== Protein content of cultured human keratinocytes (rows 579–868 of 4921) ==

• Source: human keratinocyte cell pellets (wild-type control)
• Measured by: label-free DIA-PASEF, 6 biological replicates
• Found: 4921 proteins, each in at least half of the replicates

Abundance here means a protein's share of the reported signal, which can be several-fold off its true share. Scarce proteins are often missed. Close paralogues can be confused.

579. OSTF1 Osteoclast-stimulating factor 1 [Q92882] — 0.028%
580. PSMD2 26S proteasome non-ATPase regulatory subunit 2 [Q13200] — 0.028%
581. GNS N-acetylglucosamine-6-sulfatase [P15586] — 0.028%
582. ATP5PD ATP synthase peripheral stalk subunit d, mitochondrial [O75947] — 0.028%
583. SQSTM1 Sequestosome-1 [Q13501] — 0.028%
584. TARS1 Threonine--tRNA ligase 1, cytoplasmic [P26639] — 0.028%
585. APMAP Adipocyte plasma membrane-associated protein [Q9HDC9] — 0.028%
586. ALDH4A1 Delta-1-pyrroline-5-carboxylate dehydrogenase, mitochondrial [P30038] — 0.028%
587. TFG Protein TFG [Q92734] — 0.028%
588. CPNE3 Copine-3 [O75131] — 0.028%
589. TACSTD2 Tumor-associated calcium signal transducer 2 [P09758] — 0.028%
590. CTNNA1 Catenin alpha-1 [P35221] — 0.028%
591. RPL10 Large ribosomal subunit protein uL16 [P27635] — 0.027%
592. HADH Hydroxyacyl-coenzyme A dehydrogenase, mitochondrial [Q16836] — 0.027%
593. CSRP1 Cysteine and glycine-rich protein 1 [P21291] — 0.027%
594. SLIRP SRA stem-loop-interacting RNA-binding protein, mitochondrial [Q9GZT3] — 0.027%
595. DNAJC3 DnaJ homolog subfamily C member 3 [Q13217] — 0.027%
596. UBE2V1 Ubiquitin-conjugating enzyme E2 variant 1 [Q13404] — 0.027%
597. TRIM29 Tripartite motif-containing protein 29 [Q14134] — 0.027%
598. RPL38 Large ribosomal subunit protein eL38 [P63173] — 0.027%
599. RPS29 Small ribosomal subunit protein uS14 [P62273] — 0.027%
600. TXNDC12 Thioredoxin domain-containing protein 12 [O95881] — 0.027%
601. VARS1 Valine--tRNA ligase [P26640] — 0.027%
602. HMGCS1 Hydroxymethylglutaryl-CoA synthase, cytoplasmic [Q01581] — 0.027%
603. TUBB4A Tubulin beta-4A chain [P04350] — 0.027%
604. OXSR1 Serine/threonine-protein kinase OSR1 [O95747] — 0.027%
605. GSPT1 Eukaryotic peptide chain release factor GTP-binding subunit ERF3A [P15170] — 0.027%
606. NIBAN2 Protein Niban 2 [Q96TA1] — 0.027%
607. NQO1 NAD(P)H dehydrogenase [quinone] 1 [P15559] — 0.027%
608. AP2B1 AP-2 complex subunit beta [P63010] — 0.026%
609. RPN2 Dolichyl-diphosphooligosaccharide--protein glycosyltransferase subunit 2 [P04844] — 0.026%
610. ITGA2 Integrin alpha-2 [P17301] — 0.026%
611. PPP1CB Serine/threonine-protein phosphatase PP1-beta catalytic subunit [P62140] — 0.026%
612. KPNA4 Importin subunit alpha-3 [O00629] — 0.026%
613. TAPBP Tapasin [O15533] — 0.026%
614. AKR1C3 Aldo-keto reductase family 1 member C3 [P42330] — 0.026%
615. TMEM43 Transmembrane protein 43 [Q9BTV4] — 0.026%
616. PAK2 Serine/threonine-protein kinase PAK 2 [Q13177] — 0.026%
617. POLB DNA polymerase beta [P06746] — 0.026%, found in 5 of 6
618. STAT1 Signal transducer and activator of transcription 1-alpha/beta [P42224] — 0.026%
619. CSK Tyrosine-protein kinase CSK [P41240] — 0.026%
620. SRSF2 Serine/arginine-rich splicing factor 2 [Q01130] — 0.026%
621. ANXA7 Annexin A7 [P20073] — 0.026%
622. NSUN2 RNA cytosine C(5)-methyltransferase NSUN2 [Q08J23] — 0.026%
623. USP5 Ubiquitin carboxyl-terminal hydrolase 5 [P45974] — 0.026%
624. ZYX Zyxin [Q15942] — 0.026%
625. EIF3E Eukaryotic translation initiation factor 3 subunit E [P60228] — 0.026%
626. GLUD1 Glutamate dehydrogenase 1, mitochondrial [P00367] — 0.026%
627. CYP51A1 Lanosterol 14-alpha demethylase [Q16850] — 0.026%
628. RPS26 Small ribosomal subunit protein eS26 [P62854] — 0.026%
629. TES Testin [Q9UGI8] — 0.026%
630. AKR1C2 Aldo-keto reductase family 1 member C2 [P52895] — 0.026%
631. GMPPB Mannose-1-phosphate guanylyltransferase catalytic subunit beta [Q9Y5P6] — 0.026%
632. QARS1 Glutamine--tRNA ligase [P47897] — 0.026%
633. CORO1B Coronin-1B [Q9BR76] — 0.026%
634. DNAJB1 DnaJ homolog subfamily B member 1 [P25685] — 0.026%
635. PSMA3 Proteasome subunit alpha type-3 [P25788] — 0.025%
636. PAFAH1B1 Platelet-activating factor acetylhydrolase IB subunit beta [P43034] — 0.025%
637. CD44 CD44 antigen [P16070] — 0.025%
638. ME1 NADP-dependent malic enzyme [P48163] — 0.025%
639. BTF3 Transcription factor BTF3 [P20290] — 0.025%
640. RRAS Ras-related protein R-Ras [P10301] — 0.025%
641. HSD17B12 Very-long-chain 3-oxoacyl-CoA reductase [Q53GQ0] — 0.025%
642. VASP Vasodilator-stimulated phosphoprotein [P50552] — 0.025%
643. VPS35 Vacuolar protein sorting-associated protein 35 [Q96QK1] — 0.025%
644. CAVIN3 Caveolae-associated protein 3 [Q969G5] — 0.025%
645. LRPPRC Leucine-rich PPR motif-containing protein, mitochondrial [P42704] — 0.025%
646. ARF3/ARF1 ADP-ribosylation factor 3 [P61204] — 0.025%
647. LMAN2 Vesicular integral-membrane protein VIP36 [Q12907] — 0.025%
648. MARS1 Methionine--tRNA ligase, cytoplasmic [P56192] — 0.025%
649. H2AZ1/H2AZ2 Histone H2A.Z [P0C0S5] — 0.025%
650. RRS1 Ribosome biogenesis regulatory protein homolog [Q15050] — 0.025%
651. LMNB2 Lamin-B2 [Q03252] — 0.025%
652. IMMT MICOS complex subunit MIC60 [Q16891] — 0.025%
653. PSMD3 26S proteasome non-ATPase regulatory subunit 3 [O43242] — 0.025%
654. PPP1CA Serine/threonine-protein phosphatase PP1-alpha catalytic subunit [P62136] — 0.025%
655. UFD1 Ubiquitin recognition factor in ER-associated degradation protein 1 [Q92890] — 0.024%
656. RPL35 Large ribosomal subunit protein uL29 [P42766] — 0.024%
657. DCTN2 Dynactin subunit 2 [Q13561] — 0.024%
658. ACOT9 Acyl-coenzyme A thioesterase 9, mitochondrial [Q9Y305] — 0.024%
659. BLVRA Biliverdin reductase A [P53004] — 0.024%
660. RPL34 Large ribosomal subunit protein eL34 [P49207] — 0.024%
661. SYPL1 Synaptophysin-like protein 1 [Q16563] — 0.024%
662. EIF5B Eukaryotic translation initiation factor 5B [O60841] — 0.024%
663. EIF2A Eukaryotic translation initiation factor 2A [Q9BY44] — 0.024%
664. GRSF1 G-rich sequence factor 1 [Q12849] — 0.024%
665. RARS1 Arginine--tRNA ligase, cytoplasmic [P54136] — 0.024%
666. PFDN2 Prefoldin subunit 2 [Q9UHV9] — 0.024%
667. MYO1C Unconventional myosin-Ic [O00159] — 0.024%
668. HSD17B4 Peroxisomal multifunctional enzyme type 2 [P51659] — 0.024%
669. LMAN1 Protein ERGIC-53 [P49257] — 0.024%
670. AP2M1 AP-2 complex subunit mu [Q96CW1] — 0.024%
671. PSMD4 26S proteasome non-ATPase regulatory subunit 4 [P55036] — 0.024%
672. PSAT1 Phosphoserine aminotransferase [Q9Y617] — 0.024%
673. CNPY2 Protein canopy homolog 2 [Q9Y2B0] — 0.024%
674. ITGA3 Integrin alpha-3 [P26006] — 0.024%
675. PSMB2 Proteasome subunit beta type-2 [P49721] — 0.024%
676. SAR1A Small COPII coat GTPase SAR1A [Q9NR31] — 0.024%
677. SNRNP70 U1 small nuclear ribonucleoprotein 70 kDa [P08621] — 0.024%
678. PBDC1 Protein PBDC1 [Q9BVG4] — 0.024%
679. RAB6A Ras-related protein Rab-6A [P20340] — 0.024%
680. SCP2 Sterol carrier protein 2 [P22307] — 0.024%
681. RPL23 Large ribosomal subunit protein uL14 [P62829] — 0.024%
682. AARS1 Alanine--tRNA ligase, cytoplasmic [P49588] — 0.024%
683. STRAP Serine-threonine kinase receptor-associated protein [Q9Y3F4] — 0.023%
684. SRPRB Signal recognition particle receptor subunit beta [Q9Y5M8] — 0.023%
685. TWF1 Twinfilin-1 [Q12792] — 0.023%
686. RAB33B Ras-related protein Rab-33B [Q9H082] — 0.023%, found in 5 of 6
687. GCLC Glutamate--cysteine ligase catalytic subunit [P48506] — 0.023%
688. FKBP3 Peptidyl-prolyl cis-trans isomerase FKBP3 [Q00688] — 0.023%
689. PITPNB Phosphatidylinositol transfer protein beta isoform [P48739] — 0.023%
690. HIGD1A HIG1 domain family member 1A, mitochondrial [Q9Y241] — 0.023%
691. DNAJC11 DnaJ homolog subfamily C member 11 [Q9NVH1] — 0.023%
692. SENP1 Sentrin-specific protease 1 [Q9P0U3] — 0.023%, found in 5 of 6
693. PKP3 Plakophilin-3 [Q9Y446] — 0.023%
694. GSTK1 Glutathione S-transferase kappa 1 [Q9Y2Q3] — 0.023%
695. AHSA1 Activator of 90 kDa heat shock protein ATPase homolog 1 [O95433] — 0.023%
696. ARPC2 Actin-related protein 2/3 complex subunit 2 [O15144] — 0.023%
697. RANBP1 Ran-specific GTPase-activating protein [P43487] — 0.023%
698. MMP14 Matrix metalloproteinase-14 [P50281] — 0.023%
699. SFXN1 Sideroflexin-1 [Q9H9B4] — 0.023%
700. FBLL1 RNA 2'-O-methyltransferase FBLL1 [A6NHQ2] — 0.023%
701. PLOD3 Multifunctional procollagen lysine hydroxylase and glycosyltransferase LH3 [O60568] — 0.023%
702. PRDX4 Peroxiredoxin-4 [Q13162] — 0.023%
703. SURF4 Surfeit locus protein 4 [O15260] — 0.023%
704. RCC1 Regulator of chromosome condensation [P18754] — 0.023%
705. PABPC4 Polyadenylate-binding protein 4 [Q13310] — 0.023%
706. SERPINB1 Leukocyte elastase inhibitor [P30740] — 0.023%
707. KHSRP Far upstream element-binding protein 2 [Q92945] — 0.023%
708. FDXR NADPH:adrenodoxin oxidoreductase, mitochondrial [P22570] — 0.023%
709. SBDS Ribosome maturation protein SBDS [Q9Y3A5] — 0.023%
710. HNRNPR Heterogeneous nuclear ribonucleoprotein R [O43390] — 0.023%
711. RPL30 Large ribosomal subunit protein eL30 [P62888] — 0.023%
712. EIF3B Eukaryotic translation initiation factor 3 subunit B [P55884] — 0.023%
713. DNAJB11 DnaJ homolog subfamily B member 11 [Q9UBS4] — 0.023%
714. DDX17 Probable ATP-dependent RNA helicase DDX17 [Q92841] — 0.023%
715. ELAVL1 ELAV-like protein 1 [Q15717] — 0.023%
716. EEF1E1 Eukaryotic translation elongation factor 1 epsilon-1 [O43324] — 0.023%
717. LARS1 Leucine--tRNA ligase, cytoplasmic [Q9P2J5] — 0.023%
718. NDUFA13 NADH dehydrogenase [ubiquinone] 1 alpha subcomplex subunit 13 [Q9P0J0] — 0.023%
719. DRG1 Developmentally-regulated GTP-binding protein 1 [Q9Y295] — 0.023%
720. SARS1 Serine--tRNA ligase, cytoplasmic [P49591] — 0.022%
721. PSMB7 Proteasome subunit beta type-7 [Q99436] — 0.022%
722. USP14 Ubiquitin carboxyl-terminal hydrolase 14 [P54578] — 0.022%
723. CYB5R1 NADH-cytochrome b5 reductase 1 [Q9UHQ9] — 0.022%
724. SLC25A13 Electrogenic aspartate/glutamate antiporter SLC25A13, mitochondrial [Q9UJS0] — 0.022%
725. AP1B1 AP-1 complex subunit beta-1 [Q10567] — 0.022%
726. MAP4 Microtubule-associated protein 4 [P27816] — 0.022%
727. KPNA2 Importin subunit alpha-1 [P52292] — 0.022%
728. HMOX2 Heme oxygenase 2 [P30519] — 0.022%
729. PSMC2 26S proteasome regulatory subunit 7 [P35998] — 0.022%
730. CD276 CD276 antigen [Q5ZPR3] — 0.022%
731. NHERF1 Na(+)/H(+) exchange regulatory cofactor NHE-RF1 [O14745] — 0.022%
732. UQCRC1 Cytochrome b-c1 complex subunit 1, mitochondrial [P31930] — 0.022%
733. FDFT1 Squalene synthase [P37268] — 0.022%
734. IDI1 Isopentenyl-diphosphate Delta-isomerase 1 [Q13907] — 0.022%
735. SRSF9 Serine/arginine-rich splicing factor 9 [Q13242] — 0.022%
736. CARS1 Cysteine--tRNA ligase, cytoplasmic [P49589] — 0.022%
737. SEC22B Vesicle-trafficking protein SEC22b [O75396] — 0.022%
738. CYCS Cytochrome c [P99999] — 0.022%
739. PMPCA Mitochondrial-processing peptidase subunit alpha [Q10713] — 0.022%
740. UBE2V2 Ubiquitin-conjugating enzyme E2 variant 2 [Q15819] — 0.022%
741. STUB1 E3 ubiquitin-protein ligase CHIP [Q9UNE7] — 0.022%
742. AK1 Adenylate kinase isoenzyme 1 [P00568] — 0.022%
743. CTNNB1 Catenin beta-1 [P35222] — 0.022%
744. SCRN1 Secernin-1 [Q12765] — 0.022%
745. ALDH18A1 Delta-1-pyrroline-5-carboxylate synthase [P54886] — 0.022%
746. ITPA Inosine triphosphate pyrophosphatase [Q9BY32] — 0.022%
747. RUVBL2 RuvB-like 2 [Q9Y230] — 0.022%
748. LSS Lanosterol synthase [P48449] — 0.022%
749. THBS2 Thrombospondin-2 [P35442] — 0.021%
750. BASP1 Brain acid soluble protein 1 [P80723] — 0.021%
751. AKR1B1 Aldo-keto reductase family 1 member B1 [P15121] — 0.021%
752. ARCN1 Coatomer subunit delta [P48444] — 0.021%
753. DHRS7 Dehydrogenase/reductase SDR family member 7 [Q9Y394] — 0.021%
754. CYFIP1 Cytoplasmic FMR1-interacting protein 1 [Q7L576] — 0.021%
755. IPO7 Importin-7 [O95373] — 0.021%
756. HSPA4L Heat shock 70 kDa protein 4L [O95757] — 0.021%
757. RPL32 Large ribosomal subunit protein eL32 [P62910] — 0.021%
758. RPS10 Small ribosomal subunit protein eS10 [P46783] — 0.021%
759. ARL8B ADP-ribosylation factor-like protein 8B [Q9NVJ2] — 0.021%
760. DECR1 2,4-dienoyl-CoA reductase [(3E)-enoyl-CoA-producing], mitochondrial [Q16698] — 0.021%
761. ITGAV Integrin alpha-V [P06756] — 0.021%
762. PITRM1 Presequence protease, mitochondrial [Q5JRX3] — 0.021%
763. ACADM Medium-chain specific acyl-CoA dehydrogenase, mitochondrial [P11310] — 0.021%
764. REXO2 Oligoribonuclease, mitochondrial [Q9Y3B8] — 0.021%
765. PSMD12 26S proteasome non-ATPase regulatory subunit 12 [O00232] — 0.021%
766. AIFM1 Apoptosis-inducing factor 1, mitochondrial [O95831] — 0.021%
767. BZW1 eIF5-mimic protein 2 [Q7L1Q6] — 0.021%
768. ABI1 Abl interactor 1 [Q8IZP0] — 0.021%
769. HDGF Hepatoma-derived growth factor [P51858] — 0.021%
770. DBI Acyl-CoA-binding protein [P07108] — 0.021%
771. EIF3D Eukaryotic translation initiation factor 3 subunit D [O15371] — 0.021%
772. ACADVL Very long-chain specific acyl-CoA dehydrogenase, mitochondrial [P49748] — 0.021%
773. NONO Non-POU domain-containing octamer-binding protein [Q15233] — 0.021%
774. FARSA Phenylalanine--tRNA ligase alpha subunit [Q9Y285] — 0.021%
775. CAD Multifunctional protein CAD [P27708] — 0.021%
776. SRSF7 Serine/arginine-rich splicing factor 7 [Q16629] — 0.021%
777. CD47 Leukocyte surface antigen CD47 [Q08722] — 0.021%
778. STOM Stomatin [P27105] — 0.021%
779. FAM83H Protein FAM83H [Q6ZRV2] — 0.02%
780. ALYREF THO complex subunit 4 [Q86V81] — 0.02%
781. RAB1B Ras-related protein Rab-1B [Q9H0U4] — 0.02%
782. PPP3CA Protein phosphatase 3 catalytic subunit alpha [Q08209] — 0.02%
783. STOML2 Stomatin-like protein 2, mitochondrial [Q9UJZ1] — 0.02%
784. MAPK1 Mitogen-activated protein kinase 1 [P28482] — 0.02%
785. DBN1 Drebrin [Q16643] — 0.02%
786. ATP1B3 Sodium/potassium-transporting ATPase subunit beta-3 [P54709] — 0.02%
787. GNAS Guanine nucleotide-binding protein G(s) subunit alpha isoforms short [P63092] — 0.02%
788. CSDE1 Cold shock domain-containing protein E1 [O75534] — 0.02%
789. PSMC4 26S proteasome regulatory subunit 6B [P43686] — 0.02%
790. ATAD3A ATPase family AAA domain-containing protein 3A [Q9NVI7] — 0.02%
791. IGF2R Cation-independent mannose-6-phosphate receptor [P11717] — 0.02%
792. PSMA2 Proteasome subunit alpha type-2 [P25787] — 0.02%
793. RPS15 Small ribosomal subunit protein uS19 [P62841] — 0.02%
794. ADH5 Alcohol dehydrogenase class-3 [P11766] — 0.02%
795. ATR Serine/threonine-protein kinase ATR [Q13535] — 0.02%
796. DDX6 Probable ATP-dependent RNA helicase DDX6 [P26196] — 0.02%
797. SH3GL1 Endophilin-A2 [Q99961] — 0.02%
798. HSD17B10 3-hydroxyacyl-CoA dehydrogenase type-2 [Q99714] — 0.02%
799. PFDN1 Prefoldin subunit 1 [O60925] — 0.02%
800. USO1 General vesicular transport factor p115 [O60763] — 0.02%
801. TAX1BP3 Tax1-binding protein 3 [O14907] — 0.02%
802. RBM3 RNA-binding protein 3 [P98179] — 0.02%
803. COX6C Cytochrome c oxidase subunit 6C [P09669] — 0.02%
804. UBE2I SUMO-conjugating enzyme UBC9 [P63279] — 0.02%
805. DHX15 ATP-dependent RNA helicase DHX15 [O43143] — 0.02%
806. S100A9 Protein S100-A9 [P06702] — 0.02%
807. FH Fumarate hydratase, mitochondrial [P07954] — 0.02%
808. OGA Protein O-GlcNAcase [O60502] — 0.019%
809. PC Pyruvate carboxylase, mitochondrial [P11498] — 0.019%
810. DST Dystonin [Q03001] — 0.019%
811. DBNL Drebrin-like protein [Q9UJU6] — 0.019%
812. ANP32A Acidic leucine-rich nuclear phosphoprotein 32 family member A [P39687] — 0.019%
813. TRA2B Transformer-2 protein homolog beta [P62995] — 0.019%
814. MAP4K4 Mitogen-activated protein kinase kinase kinase kinase 4 [O95819] — 0.019%
815. PNP Purine nucleoside phosphorylase [P00491] — 0.019%
816. API5 Apoptosis inhibitor 5 [Q9BZZ5] — 0.019%
817. GRPEL1 GrpE protein homolog 1, mitochondrial [Q9HAV7] — 0.019%
818. EIF4A3 Eukaryotic initiation factor 4A-III [P38919] — 0.019%
819. RHOA Transforming protein RhoA [P61586] — 0.019%
820. LTA4H Leukotriene A-4 hydrolase [P09960] — 0.019%
821. AP2S1 AP-2 complex subunit sigma [P53680] — 0.019%
822. P4HA2 Prolyl 4-hydroxylase subunit alpha-2 [O15460] — 0.019%
823. MACF1 Microtubule-actin cross-linking factor 1, isoforms 1/2/3/4/5 [Q9UPN3] — 0.019%
824. SRP14 Signal recognition particle 14 kDa protein [P37108] — 0.019%
825. IARS2 Isoleucine--tRNA ligase, mitochondrial [Q9NSE4] — 0.019%
826. NCLN BOS complex subunit NCLN [Q969V3] — 0.019%
827. PSMC6 26S proteasome regulatory subunit 10B [P62333] — 0.019%
828. ITGA6 Integrin alpha-6 [P23229] — 0.019%
829. UGDH UDP-glucose 6-dehydrogenase [O60701] — 0.019%
830. FLII Protein flightless-1 homolog [Q13045] — 0.019%
831. ATP6V1A V-type proton ATPase catalytic subunit A [P38606] — 0.019%
832. ILK Scaffold protein ILK [Q13418] — 0.019%
833. GNB1 Guanine nucleotide-binding protein G(I)/G(S)/G(T) subunit beta-1 [P62873] — 0.019%
834. UAP1 UDP-N-acetylhexosamine pyrophosphorylase [Q16222] — 0.019%
835. OPTN Optineurin [Q96CV9] — 0.019%
836. SKP1 S-phase kinase-associated protein 1 [P63208] — 0.019%
837. RPS23 Small ribosomal subunit protein uS12 [P62266] — 0.019%
838. EIF3L Eukaryotic translation initiation factor 3 subunit L [Q9Y262] — 0.019%
839. SNX5 Sorting nexin-5 [Q9Y5X3] — 0.019%
840. RSU1 Ras suppressor protein 1 [Q15404] — 0.019%
841. HM13 Signal peptide peptidase [Q8TCT9] — 0.019%
842. PSMD5 26S proteasome non-ATPase regulatory subunit 5 [Q16401] — 0.019%
843. TAF15 TATA-binding protein-associated factor 2N [Q92804] — 0.019%
844. ATP6V0D1 V-type proton ATPase subunit d 1 [P61421] — 0.019%
845. SPCS2 Signal peptidase complex subunit 2 [Q15005] — 0.019%
846. TMX3 Protein disulfide-isomerase TMX3 [Q96JJ7] — 0.019%
847. ABCE1 ATP-binding cassette sub-family E member 1 [P61221] — 0.019%
848. ATP6V1H V-type proton ATPase subunit H [Q9UI12] — 0.019%
849. ZPR1 Zinc finger protein ZPR1 [O75312] — 0.019%
850. DPP3 Dipeptidyl peptidase 3 [Q9NY33] — 0.019%
851. BCL2L2 Bcl-2-like protein 2 [Q92843] — 0.019%
852. COL17A1 Collagen alpha-1(XVII) chain [Q9UMD9] — 0.018%
853. LCP1 Plastin-2 [P13796] — 0.018%
854. PREP Prolyl endopeptidase [P48147] — 0.018%
855. ATP5MF ATP synthase F(0) complex subunit f, mitochondrial [P56134] — 0.018%
856. HNRNPUL2 Heterogeneous nuclear ribonucleoprotein U-like protein 2 [Q1KMD3] — 0.018%
857. ECHS1 Enoyl-CoA hydratase, mitochondrial [P30084] — 0.018%
858. ATP5IF1 ATPase inhibitor, mitochondrial [Q9UII2] — 0.018%
859. SH3BGRL3 SH3 domain-binding glutamic acid-rich-like protein 3 [Q9H299] — 0.018%
860. RPL29 Large ribosomal subunit protein eL29 [P47914] — 0.018%
861. PPP1R7 Protein phosphatase 1 regulatory subunit 7 [Q15435] — 0.018%
862. ECH1 Delta(3,5)-Delta(2,4)-dienoyl-CoA isomerase, mitochondrial [Q13011] — 0.018%
863. APEH Acylamino-acid-releasing enzyme [P13798] — 0.018%
864. CYRIB CYFIP-related Rac1 interactor B [Q9NUQ9] — 0.018%
865. NAA50 N-alpha-acetyltransferase 50 [Q9GZZ1] — 0.018%
866. NASP Nuclear autoantigenic sperm protein [P49321] — 0.018%
867. NSDHL Sterol-4-alpha-carboxylate 3-dehydrogenase, decarboxylating [Q15738] — 0.018%
868. PARP1 Poly [ADP-ribose] polymerase 1 [P09874] — 0.018%